# Neurospora crassa mpg-1 (Mannose-1-phosphate guanyltransferase)

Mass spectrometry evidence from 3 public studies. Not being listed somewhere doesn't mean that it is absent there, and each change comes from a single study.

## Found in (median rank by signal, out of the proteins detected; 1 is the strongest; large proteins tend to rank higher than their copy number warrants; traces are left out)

  mycelium — #450 of 3600 (1 study)
  conidia — #550 of 3600 (1 study)
  cultured cells — #570 of 3200 (2 studies, 500 to 640)